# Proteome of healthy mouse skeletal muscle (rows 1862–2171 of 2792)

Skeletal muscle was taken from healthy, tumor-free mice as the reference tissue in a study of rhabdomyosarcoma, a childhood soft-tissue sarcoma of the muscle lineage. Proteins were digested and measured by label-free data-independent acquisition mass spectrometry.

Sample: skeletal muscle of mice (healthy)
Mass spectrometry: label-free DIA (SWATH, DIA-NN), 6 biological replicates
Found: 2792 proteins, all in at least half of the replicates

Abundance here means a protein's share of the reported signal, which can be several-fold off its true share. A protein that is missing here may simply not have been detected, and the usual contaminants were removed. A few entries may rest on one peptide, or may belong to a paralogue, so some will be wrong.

mt-Co3 — 21 ppm
Kpna1 — 21 ppm
Ctsl — 21 ppm
Pnpt1 — 21 ppm
Cpne3 — 21 ppm
Ppme1 — 21 ppm
Prkacb — 21 ppm
Tsn — 21 ppm
Ier3ip1 — 21 ppm
Hikeshi — 21 ppm
Prg2 — 21 ppm
Sae1 — 21 ppm
Rab35 — 21 ppm
Gbp7 — 21 ppm
Eif5b — 20 ppm
Prx — 20 ppm
Gclm — 20 ppm
Rnf123 — 20 ppm
Kyat1 — 20 ppm
Apex1 — 20 ppm
Mrps28 — 20 ppm
Prkcd — 20 ppm
Sirt5 — 20 ppm
Armc1 — 20 ppm
Irgq — 20 ppm
QNG1 — 20 ppm
Ass1 — 20 ppm
Enoph1 — 20 ppm
Parva — 20 ppm
Q91V76 – Ester hydrolase C11orf54 homolog — 20 ppm
Tbca — 20 ppm
Chchd10 — 20 ppm
Crot — 20 ppm
Ppp1r2 — 20 ppm
Slirp — 20 ppm
Ctnnb1 — 20 ppm
Coa7 — 20 ppm
Rbm8a — 20 ppm
Lsm8 — 20 ppm
Dnajb12 — 20 ppm
Tmed7 — 20 ppm
Dazap1 — 20 ppm
Snrpa — 20 ppm
Mrpl1 — 20 ppm
Tmx1 — 20 ppm
Gfm1 — 20 ppm
Rap2c — 20 ppm
Mgll — 20 ppm
Itgav — 20 ppm
Rap1b — 20 ppm
Abhd11 — 20 ppm
Eftud2 — 20 ppm
Npc2 — 20 ppm
Dnajc10 — 20 ppm
Fxn — 20 ppm
Lpp — 20 ppm
Atg3 — 20 ppm
Mogs — 20 ppm
Drg1 — 20 ppm
Srp9 — 20 ppm
Vkorc1l1 — 20 ppm
Ctps1 — 20 ppm
Cfi — 20 ppm
Csrp1 — 20 ppm
Matr3 — 19 ppm
Ergic1 — 19 ppm
Txndc12 — 19 ppm
Fnta — 19 ppm
Picalm — 19 ppm
Chmp1a — 19 ppm
Itih3 — 19 ppm
Sncg — 19 ppm
Vcan — 19 ppm
Wipi1 — 19 ppm
Stat3 — 19 ppm
Usp4 — 19 ppm
Spcs2 — 19 ppm
Pin4 — 19 ppm
Isca2 — 19 ppm
Dpp7 — 19 ppm
Trappc3 — 19 ppm
Skic8 — 19 ppm
H2-K1 — 19 ppm
Tbrg4 — 19 ppm
Uchl1 — 19 ppm
Sec24c — 19 ppm
Hsd17b12 — 19 ppm
Emc4 — 19 ppm
Gaa — 19 ppm
Hnrnpr — 19 ppm
Mob1b/Mob1a — 19 ppm
Lsm4 — 19 ppm
Kif1b — 19 ppm
Clec3b — 19 ppm
Snx12 — 19 ppm
Cpne1 — 19 ppm
Cfb — 19 ppm
Csad — 19 ppm
Fscn1 — 19 ppm
Twf2 — 19 ppm
Gda — 19 ppm
Hk1 — 19 ppm
Eef1e1 — 19 ppm
Ruvbl1 — 19 ppm
Khdrbs1 — 19 ppm
Psme3 — 19 ppm
Pecr — 19 ppm
Snrpd1 — 19 ppm
Cul4a — 19 ppm
Tuba1a — 19 ppm
Snrnp200 — 19 ppm
Eps15 — 18 ppm
Mrpl18 — 18 ppm
Ube2b — 18 ppm
Mlip — 18 ppm
Synj2bp — 18 ppm
Ampd3 — 18 ppm
Yif1b — 18 ppm
Macroh2a1 — 18 ppm
Rhot1 — 18 ppm
Echdc1 — 18 ppm
Arcn1 — 18 ppm
Reep1 — 18 ppm
Cox7a2 — 18 ppm
Ermp1 — 18 ppm
Sf3b3 — 18 ppm
Abhd14b — 18 ppm
Nceh1 — 18 ppm
Atp6v1g1 — 18 ppm
Tmod4 — 18 ppm
G3bp2 — 18 ppm
Sh3glb2 — 18 ppm
Aldh1l1 — 18 ppm
Celf1 — 18 ppm
Hccs — 18 ppm
Marchf5 — 18 ppm
Col18a1 — 18 ppm
Btf3 — 18 ppm
Cdc34 — 18 ppm
Eif4a3 — 18 ppm
Wipi2 — 18 ppm
Phykpl — 18 ppm
Hspa1l — 18 ppm
Add3 — 18 ppm
Rab5b — 18 ppm
Igtp — 18 ppm
Acy1 — 18 ppm
Flii — 18 ppm
Ogt — 18 ppm
Gfer — 18 ppm
Cc2d1b — 18 ppm
Igf2r — 18 ppm
Copg1 — 18 ppm
Fam136a — 17 ppm
Ttc38 — 17 ppm
Cuta — 17 ppm
Ccdc134 — 17 ppm
Sh3bgrl — 17 ppm
Coq3 — 17 ppm
Cavin3 — 17 ppm
Snrnp70 — 17 ppm
Cisd3 — 17 ppm
Micu3 — 17 ppm
Eif2b5 — 17 ppm
Naa25 — 17 ppm
Stk38 — 17 ppm
Dhrs1 — 17 ppm
Qki — 17 ppm
Lin7c — 17 ppm
Aup1 — 17 ppm
Rheb — 17 ppm
Rpia — 17 ppm
Gc — 17 ppm
Stx4 — 17 ppm
Phospho1 — 17 ppm
Drap1 — 17 ppm
Uchl5 — 17 ppm
Sorbs2 — 17 ppm
Capzb — 17 ppm
Vkorc1 — 17 ppm
Skic3 — 17 ppm
Vps13c — 17 ppm
Clic4 — 17 ppm
Rras — 17 ppm
Mmgt1 — 17 ppm
C4b — 17 ppm
Ipo4 — 17 ppm
Prorsd1 — 17 ppm
Alg5 — 17 ppm
Emc7 — 17 ppm
Cyfip1 — 17 ppm
Arpc1b — 17 ppm
Ppp6r3 — 17 ppm
Myoz2 — 17 ppm
Slc12a2 — 17 ppm
Srp68 — 17 ppm
Pelo — 17 ppm
Ap1m1 — 17 ppm
Acat2 — 17 ppm
Entpd2 — 17 ppm
Atp13a1 — 17 ppm
Pdlim1 — 16 ppm
Mybbp1a — 16 ppm
Snx6 — 16 ppm
Irgm1 — 16 ppm
Uap1l1 — 16 ppm
Snrpe — 16 ppm
Bcl2l13 — 16 ppm
Lancl2 — 16 ppm
Ppp1cc — 16 ppm
Mtch1 — 16 ppm
Lsm6 — 16 ppm
Afg1l — 16 ppm
Odr4 — 16 ppm
Ppcs — 16 ppm
Alyref — 16 ppm
Cutc — 16 ppm
Clint1 — 16 ppm
Clns1a — 16 ppm
Tnks1bp1 — 16 ppm
Arl2 — 16 ppm
Inppl1 — 16 ppm
Pank4 — 16 ppm
Gcat — 16 ppm
Nrdc — 16 ppm
Mien1 — 16 ppm
Arl1 — 16 ppm
Tor1aip2 — 16 ppm
Sqstm1 — 16 ppm
Ctsz — 16 ppm
Arl3 — 16 ppm
H2-L — 16 ppm
Fkbp5 — 16 ppm
Sh3bgrl3 — 16 ppm
Sord — 16 ppm
Plcd4 — 16 ppm
Hmgb2 — 16 ppm
Nfu1 — 16 ppm
Eef1akmt1 — 16 ppm
Stx7 — 16 ppm
Ctdnep1 — 16 ppm
Ppp6c — 16 ppm
Ugdh — 16 ppm
Scamp2 — 16 ppm
M6pr — 16 ppm
Rock2 — 16 ppm
Armc6 — 15 ppm
Banf1 — 15 ppm
Bub3 — 15 ppm
Nop56 — 15 ppm
Nif3l1 — 15 ppm
Vta1 — 15 ppm
Ckap4 — 15 ppm
Arf4 — 15 ppm
Thy1 — 15 ppm
Rrbp1 — 15 ppm
Pdcd10 — 15 ppm
Pgm3 — 15 ppm
Aip — 15 ppm
Gsk3a — 15 ppm
Csnk1a1 — 15 ppm
Vamp7 — 15 ppm
Snu13 — 15 ppm
Vps36 — 15 ppm
Sparc — 15 ppm
Lman2l — 15 ppm
Mmab — 15 ppm
Mapre2 — 15 ppm
Cnn3 — 15 ppm
Rbm3 — 15 ppm
Gnl1 — 15 ppm
Dpp9 — 15 ppm
Ube2z — 15 ppm
Lsm7 — 15 ppm
Cpox — 15 ppm
Skic2 — 15 ppm
Ttll12 — 15 ppm
Ufsp2 — 15 ppm
Slc25a1 — 15 ppm
Rhoc — 15 ppm
Srp14 — 14 ppm
Ndufaf1 — 14 ppm
Pgm2 — 14 ppm
Selenof — 14 ppm
Spag7 — 14 ppm
Adpgk — 14 ppm
S100a6 — 14 ppm
Ap1g1 — 14 ppm
Pdcd6 — 14 ppm
Txndc5 — 14 ppm
Gmppb — 14 ppm
Mrpl12 — 14 ppm
Ppp2r5d — 14 ppm
Hsdl1 — 14 ppm
Ptbp1 — 14 ppm
Ly6c1 — 14 ppm
Ilf3 — 14 ppm
Il1rap — 14 ppm
Trim28 — 14 ppm
Cmpk2 — 14 ppm
Bax — 14 ppm
Ano6 — 14 ppm
Psmg1 — 14 ppm
Fubp1 — 14 ppm
Lamtor2 — 14 ppm
Hcfc1 — 14 ppm
Ranbp2 — 14 ppm
Sephs1 — 14 ppm
Mrpl2 — 14 ppm
Nudcd2 — 14 ppm